Mus musculus Gm10881

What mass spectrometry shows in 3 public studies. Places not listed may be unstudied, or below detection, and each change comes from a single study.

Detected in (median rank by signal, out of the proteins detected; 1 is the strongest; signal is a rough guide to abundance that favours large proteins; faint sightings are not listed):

* sciatic nerve | rank 3600 of 7100 (2 studies, 2400 to 4700)

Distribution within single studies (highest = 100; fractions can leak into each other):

* paw skin 100, dorsal spinal cord 48, sciatic nerve 34, dorsal root ganglion 12

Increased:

* 14-week-old vs 4-week-old females — paw skin (dermis and epidermis) of C57BL/6J mice — 2.7× (n=4)
* 14-week-old vs 4-week-old females — sciatic nerve of C57BL/6J mice — 1.7× (n=3)

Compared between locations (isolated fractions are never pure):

* dorsal spinal cord vs dorsal root ganglia — Mus musculus — 3.9× higher (n=6)